Os03g0399800 Os03g0399800 protein, Oryza sativa

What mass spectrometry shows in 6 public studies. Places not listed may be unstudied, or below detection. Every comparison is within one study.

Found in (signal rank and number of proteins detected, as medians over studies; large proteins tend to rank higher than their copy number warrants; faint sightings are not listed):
leaf (Oryza sativa with Schizotetranychus oryzae)	rank 240 of 510 (1 study)
shoot	rank 740 of 4300 (1 study)
shoot (Oryza sativa with Rhizoctonia solani)	rank 740 of 4300 (1 study)
leaf	rank 1600 of 7000 (4 studies, 260 to 2200)
seedling	rank 2700 of 4200 (1 study)
seed	rank 4000 of 6000 (1 study)

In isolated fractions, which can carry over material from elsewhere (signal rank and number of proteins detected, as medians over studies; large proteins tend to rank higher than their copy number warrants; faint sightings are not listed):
shoot, extracellular vesicles	rank 870 of 3900 (1 study)

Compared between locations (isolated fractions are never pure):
seed vs leaf — Oryza sativa — 3.4x lower (n=3)